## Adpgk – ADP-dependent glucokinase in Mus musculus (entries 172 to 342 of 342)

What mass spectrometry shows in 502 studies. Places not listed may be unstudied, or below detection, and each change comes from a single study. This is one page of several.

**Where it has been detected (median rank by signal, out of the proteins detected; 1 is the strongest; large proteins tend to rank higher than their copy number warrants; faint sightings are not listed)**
- NIH-3T3 cells  rank 2300 of 5300 (6 studies, 1400 to 3900)
- ML-1 cells  rank 2700 of 7000 (1 study)
- brain endothelial cells  rank 2300 of 4900 (4 studies, 1500 to 2700)
- lung tumor  rank 2300 of 5000 (2 studies, 2200 to 2400)
- bone marrow-derived macrophages (Mus musculus with Mycobacterium avium)  rank 1500 of 2100 (1 study)
- thoracic aorta  rank 2900 of 7900 (1 study)
- pancreatic cancer cells  rank 2700 of 7100 (1 study)
- stomach  rank 2900 of 7700 (3 studies, 1400 to 4400)
- kidney medullary cells  rank 2100 of 4200 (1 study)
- forepaw  rank 1900 of 3500 (1 study)
- retinal progenitor cells  rank 2300 of 4700 (1 study)
- glomerulus  rank 2100 of 4200 (3 studies, 1300 to 2600)
- intestinal organoids  rank 2400 of 5300 (2 studies, 2000 to 2900)
- retina  rank 2200 of 4500 (9 studies, middle half 1400 to 2500)
- epididymal white adipose tissue  rank 2500 of 5500 (4 studies, 1400 to 3200)
- adipose tissue  rank 2700 of 6500 (1 study)
- Th17 cells  rank 1900 of 3100 (1 study)
- forebrain  rank 2900 of 7600 (1 study)
- hippocampal neurons  rank 2900 of 7300 (2 studies, 2600 to 3300)
- activated CD4+ T cells  rank 2300 of 4600 (2 studies, 2000 to 2700)
- skeletal muscle  rank 3000 of 7500 (2 studies, 2500 to 3500)
- liver  rank 2600 of 5500 (52 studies, middle half 2300 to 3000)
- Th2 cells  rank 3000 of 7200 (2 studies, 2300 to 3700)
- muscle satellite cells  rank 1800 of 2700 (1 study)
- glomeruli  rank 3500 of 9700 (1 study)
- T cells  rank 3000 of 6800 (2 studies, 2800 to 3200)
- pancreatic epithelial cells  rank 2700 of 5400 (1 study)
- dorsal root ganglion  rank 3200 of 7900 (3 studies, 2100 to 3300)
- C2C12 myotubes  rank 2200 of 3800 (3 studies, 1800 to 2900)
- embryonic cerebral cortex  rank 2900 of 6200 (2 studies, 2800 to 3000)
- neocortex  rank 2700 of 5100 (1 study)
- pluripotent stem cells  rank 3100 of 7000 (1 study)
- pancreatic cancer organoids  rank 2700 of 5100 (1 study)
- cultured hippocampal neurons  rank 2500 of 4400 (1 study)
- back skin  rank 2200 of 3600 (1 study)
- cortical neurons  rank 2800 of 5800 (6 studies, 2000 to 3300)
- pre-B cells  rank 2100 of 3100 (1 study)
- mammary xenograft tumor (Homo sapiens with Mus musculus)  rank 3400 of 8100 (1 study)
- round spermatids  rank 2900 of 6100 (2 studies, 2800 to 3100)
- colon epithelial cells  rank 2600 of 4700 (5 studies, 2000 to 4000)
- sciatic nerve  rank 3100 of 6700 (4 studies, 1300 to 3700)
- quadriceps muscle  rank 2600 of 4700 (2 studies, 2400 to 2800)
- hypothalamus  rank 3000 of 6300 (5 studies, 2000 to 4000)
- primary myoblasts  rank 2700 of 5000 (2 studies, 1500 to 4000)
- subcutaneous white adipose tissue  rank 3000 of 6100 (3 studies, 1300 to 3200)
- heart left ventricle  rank 2800 of 5100 (1 study)
- spleen T cells  rank 2300 of 3300 (1 study)
- reprogrammed hepatocytes  rank 2400 of 3800 (1 study)
- AML12 cells  rank 2500 of 4100 (3 studies, 1800 to 3500)
- kidney  rank 3000 of 5900 (14 studies, middle half 2700 to 3500)
- cortex  rank 3200 of 6700 (1 study)
- spinal cord stem cell cultures  rank 2800 of 4900 (1 study)
- Hepa 1-6 cells  rank 3200 of 6100 (2 studies, 2000 to 4300)
- lymph node T cells  rank 3400 of 7000 (1 study)
- spinal cord  rank 3000 of 5400 (2 studies, 2200 to 3800)
- heart  rank 3100 of 5900 (7 studies, 2600 to 4300)
- frontal cortex  rank 2700 of 4200 (1 study)
- gonadal adipose tissue  rank 3300 of 6400 (1 study)
- colon (Mus musculus with Citrobacter rodentium)  rank 2900 of 4700 (1 study)
- E0771 cells  rank 3200 of 6000 (1 study)
- cortical neurons (Mus musculus with West Nile virus)  rank 2900 of 4800 (1 study)
- hippocampus  rank 3600 of 6800 (8 studies, middle half 3400 to 4000)
- cortico-hippocampal neurons  rank 2700 of 4000 (1 study)
- cardiomyocytes  rank 3300 of 5800 (2 studies, 2800 to 3800)
- primary neurons  rank 4200 of 9200 (1 study)
- small intestine  rank 3600 of 6900 (1 study)
- Paneth cells  rank 3100 of 4600 (1 study)
- brain  rank 3700 of 6600 (20 studies, middle half 2900 to 4600)
- cerebral cortex  rank 3900 of 7200 (3 studies, 3600 to 5100)
- iKras PDAC cells  rank 3300 of 5100 (1 study)
- thalamus  rank 4500 of 8800 (1 study)
- prefrontal cortex  rank 3400 of 5100 (1 study)
- N9 microglia  rank 3800 of 6300 (1 study)
- mast cells  rank 3900 of 6600 (1 study)
- NSC-34 cells  rank 3800 of 6300 (1 study)
- CGR8 cells  rank 3800 of 6000 (1 study)
- nucleus accumbens  rank 3700 of 5400 (1 study)
- paw skin  rank 4200 of 6900 (2 studies, 4000 to 4300)
- γδT17 cells  rank 3900 of 6100 (1 study)
- striatum  rank 5400 of 8800 (1 study)

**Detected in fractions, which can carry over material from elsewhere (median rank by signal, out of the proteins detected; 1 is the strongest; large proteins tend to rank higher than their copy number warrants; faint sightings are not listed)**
- hepatic stellate cells, membranes  rank 300 of 3900 (1 study)
- induced regulatory T cells, cell surface  rank 270 of 2400 (1 study)
- adipocytes, extracellular vesicles  rank 250 of 1800 (1 study)
- J774 macrophages, light membranes  rank 360 of 3100 (1 study)
- placenta, extracellular vesicles  rank 270 of 1200 (1 study)
- small intestinal epithelial cells, membranes  rank 700 of 6400 (1 study)
- embryonic fibroblasts, membranes  rank 540 of 3700 (1 study)
- bone marrow-derived dendritic cells, phagosomes  rank 430 of 2300 (1 study)
- spleen, integral membranes  rank 450 of 2200 (1 study)
- bone marrow, membranes  rank 1000 of 8500 (1 study)
- lung, integral membranes  rank 570 of 2200 (1 study)
- lung, extracellular vesicles  rank 650 of 2600 (1 study)
- 8661 pancreatic cancer cells, culture medium  rank 670 of 2600 (1 study)
- retina, membranes  rank 930 of 4200 (1 study)
- mesothelial cells, membranes  rank 1200 of 6000 (1 study)
- gonadal white adipocytes, culture medium  rank 1300 of 6900 (1 study)
- pancreas, soluble fraction  rank 990 of 4000 (1 study)
- primary myoblasts, cytoplasm  rank 990 of 3800 (1 study)
- bone marrow neutrophils, neutrophil extracellular traps  rank 1200 of 4600 (1 study)
- C2C12 cells, cytoplasm  rank 1600 of 6900 (1 study)

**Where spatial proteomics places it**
- endoplasmic reticulum and golgi apparatus (UniProt gives secreted)  E14TG2a cells
- endoplasmic reticulum (UniProt gives secreted)  cortical neurons

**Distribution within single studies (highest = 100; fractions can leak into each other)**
- glomerular endothelial cells 100, podocytes 72, mesangial cells 37
- liver 100, brain 57, kidney 56
- lung 100, spleen 58, thymus 28, kidney 12
- late 2-cell embryo 100, 4-cell embryo 97, MII oocytes 95, late 1-cell embryo 93, down to blastocyst 42
- bone marrow 100, spleen 32, subcutaneous white adipose tissue 22, gonadal adipose tissue 20, down to large intestine 8
- fractions of neural stem cells: nucleus 100, whole 90, cytosol 17
- fractions of 4T1 cells: motile vesicles 100, 2800 g pellet 45, blebbisomes 38, large extracellular vesicles 13, down to small extracellular vesicles 7

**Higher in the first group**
- smooth muscle Srf knockout vs Cre-negative control, in whole aorta of Srf-floxed mice treated with tamoxifen: 1.5x (n=6)
- TLR9 ligand added vs none, in wild-type B cells stimulated with anti-IgM and anti-CD40, in splenic CD23+ B cells from mice, purified and stimulated in vitro: 1.3x (n=4)
- TLR9 ligand added vs none, in Rock1 knockout B cells stimulated with anti-IgM and anti-CD40, in splenic CD23+ B cells from mice, purified and stimulated in vitro: 1.3x (n=4)
- Compound 27 Elovl1 inhibitor (5 days) vs vehicle, in cytoplasmic fraction of bone marrow cells from INR leukemic mice co-cultured with bone marrow endothelial cells: 1.9x (n=3)
- sorafenib vs DMSO, in C2C12 mouse myotubes: 2x (n=3)
- CD3/CD28 activation for 24 h vs non-stimulated, empty vector, in primary CD4+ T cells from mice transduced with an empty vector: 1.8x (n=4)
- CD3/CD28 activation for 48 h vs non-stimulated, empty vector, in primary CD4+ T cells from mice transduced with an empty vector: 2x (n=4)
- wild-type C. rodentium-attached cells (6 dpi) vs uninfected, in EpCAM+ colonic epithelial cells sorted from distal colon of C57BL/6 mice: 1.3x (n=3)
- CRM12 C. rodentium-attached cells (6 dpi) vs uninfected, in EpCAM+ colonic epithelial cells sorted from distal colon of C57BL/6 mice: 1.4x (n=3)
- CYLD-deficient vs wild-type, day 3 of reprogramming, in mouse embryonic fibroblasts and early iPSC colonies during reprogramming with Yamanaka factors: 2.1x (n=3)
- CYLD-deficient vs wild-type, day 4 of reprogramming, in mouse embryonic fibroblasts and early iPSC colonies during reprogramming with Yamanaka factors: 2x (n=3)
- day 4 neutrophils vs day 0 progenitors, control cells, in neutrophils differentiated from mouse Hoxb8 cells for 4 days vs mouse Hoxb8 cell-derived progenitors, before differentiation: 14x (n=3)
- DEN-induced tumor vs saline-treated liver, in mitochondria isolated from liver of adult C3H/HeJ mice: 1.6x (n=8)
- DEN-induced tumor vs nontumor tissue of DEN-treated mice, in mitochondria isolated from liver of adult C3H/HeJ mice: 2x (n=9)
- hepatocyte-specific Atg7 knockout vs control, in cytoplasmic fraction of livers from 3-month-old C57BL/6 mice: 3.4x
- hepatocyte Atg7 knockout with p62 S351A vs control, in cytoplasmic fraction of livers from 3-month-old C57BL/6 mice: 2.3x
- hepatocyte Atg7 knockout with p62 T352A vs control, in cytoplasmic fraction of livers from 3-month-old C57BL/6 mice: 2x
- HCC recurrence vs no recurrence, in distant normal liver tissue of mice with hepatocellular carcinoma: 1.7x (n=7)
- LPS vs saline control, in lung of adult male C57BL/6 mice: 2.5x (n=3)
- LPS plus insulin vs saline control, in lung of adult male C57BL/6 mice: 2.2x (n=3)
- bleomycin vs saline, in Vcan heterozygous mice, in lung tissue of mice: 1.6x (n=3)
- monocytic MDSC vs TAM, in purified monocytic myeloid-derived suppressor cells differentiated ex vivo from bone marrow of C57BL/6 mice vs ex vivo differentiated bone marrow-derived myeloid cells of C57BL/6 mice cultured in B16F0-MCSF conditioned medium: 6.1x (n=3)
- cycloheximide vs control, in mouse NIH/3T3 fibroblasts: 1.7x (n=4)
- beta-cell Vps41 knockout vs floxed control, in pancreatic islets of female mice: 1.6x (n=3)
- imiquimod with vehicle gel vs vehicle gel only, in back skin of adult mice: 1.8x (n=6)
- zygotene vs leptotene spermatocytes, in sorted male germ cells from mouse testis: 2x (n=3)
- hypoxia vs normoxia, wild type, in murine T cells: 1.5x (n=4)

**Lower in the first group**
- trametinib plus nintedanib (3 days) vs untreated, in secreted proteins in concentrated culture supernatant of mouse 9091 pancreatic cancer cells: 3.4x (n=3)
- trametinib plus nintedanib (7 days) vs untreated, in secreted proteins in concentrated culture supernatant of mouse 9091 pancreatic cancer cells: 3.9x (n=3)
- anti-CD40 + IL-4 (40 h) vs naive, in B cells purified from lymph nodes of adult C57BL/6 mice: 1.6x (n=3)
- anti-IgM (40 h) vs naive, in B cells purified from lymph nodes of adult C57BL/6 mice: 1.9x (n=3)
- anti-IgM + anti-CD40 (40 h) vs naive, in B cells purified from lymph nodes of adult C57BL/6 mice: 1.8x (n=3)
- anti-IgM + anti-CD40 + IL-4 (40 h) vs naive, in B cells purified from lymph nodes of adult C57BL/6 mice: 1.7x (n=3)
- anti-IgM + IL-4 (40 h) vs naive, in B cells purified from lymph nodes of adult C57BL/6 mice: 1.7x (n=3)
- blastocyst vs full-grown oocyte, in blastocysts from C57BL/6J female x PWK/PhJ male mice, cultured in vitro from 8-cell embryos vs full-grown oocytes of C57BL/6J female mice: 1.6x (n=2)
- mTOR inhibitor (5 days) vs normal E4.5, in single pre-implantation mouse embryos: 1.7x (n=4)
- differentiated enterocyte-like state (Wnt inhibition with IWP-2) vs crypt-like state (Wnt stimulation with CHIR99021), in mini-gut organoids grown from mouse Lgr5+ intestinal stem cells in Matrigel: 1.6x (n=3)
- differentiated (Wnt inhibition, IWP-2) vs crypt-like (Wnt stimulation, CHIR99021), in mini-gut organoids grown in Matrigel from mouse Lgr5+ intestinal stem cells: 1.6x (n=3)
- p62 T352A knock-in vs p62 wild type, both with hepatocyte Atg7 knockout, in cytoplasmic fraction of livers from 3-month-old C57BL/6 mice: 1.7x
- long-acting glucagon analogue vs vehicle, chow diet, in liver of mice: 1.7x (n=4)
- rod-specific Vhl knockout vs control, in photoreceptor segments of retinas from 2.5-month-old mice: 7.1x (n=6)
- anti-IL-17RA antibody vs vehicle gel, both with imiquimod, in back skin of adult mice: 1.5x (n=6)
- activated (CD11a-positive) vs control (CD11a-negative) CD4+ T cells, in P2rx7 knockout mice, in flow-sorted splenic CD4+ T cells from Plasmodium chabaudi-infected mice at day 6 of infection: quantified only in P2rx7-/- control (n=3)

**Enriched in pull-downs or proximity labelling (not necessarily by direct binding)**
- 10 µM sterculic acid vs vehicle, both after 100 ng/mL LPS for 24 h, in streptavidin pull-downs of biotin-tetrazine clicked proteins from mouse DC2.4 dendritic cells: 2x (n=3)
- hydroxylamine-treated vs no-hydroxylamine control, untreated cells, in acyl-biotin exchange pull-downs from immortalized mouse bone marrow-derived macrophages: quantified only in untreated HA+ (n=3)
- hydroxylamine-treated vs no-hydroxylamine control, LPS-stimulated cells, in acyl-biotin exchange pull-downs from immortalized mouse bone marrow-derived macrophages: 3.7x (n=3)

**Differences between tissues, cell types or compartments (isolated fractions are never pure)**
- MoVes vs small EVs, in extracellular vesicles from mouse 4T1 breast cancer cells: 17x higher (n=3)
- MoVes vs large EVs, in extracellular vesicles from mouse 4T1 breast cancer cells: 6.9x higher (n=3)
- brain capillary fraction vs whole brain lysate, in Mus musculus: 3.2x higher (n=4)
- isolated brain endothelial cells vs full brain tissue, in Mus musculus: 3.2x higher (n=4)
- kidney vs liver, ZT4, in Mus musculus nuclear extract: 1.6x lower (n=3)
- kidney vs liver, ZT7, in Mus musculus nuclear extract: 1.7x lower (n=3)
- liver vs brain, in Mus musculus: 1.7x higher (n=2)
- liver vs brain, in Mus musculus: 1.4x higher (n=2)
- lung vs kidney, in Mus musculus: 6.6x higher (n=3)
- lung vs liver, ZT7, in Mus musculus nuclear extract: 2.3x higher (n=3)
- lung vs liver, ZT10, in Mus musculus nuclear extract: 2x higher (n=3)
- mesangial cells vs endothelial cells, in Mus musculus: 2.3x lower (n=5)
- nucleus vs cytosol, in mouse neural stem cells: 5x higher (n=4)
- TIS vs parental cell lysate, in Mus musculus T-cell blasts: 3.3x lower (n=3)
- exosomes vs parental cell lysate, in Mus musculus T-cell blasts: 2.9x lower (n=3)
- thymus vs spleen, in Mus musculus: 2.4x lower (n=3)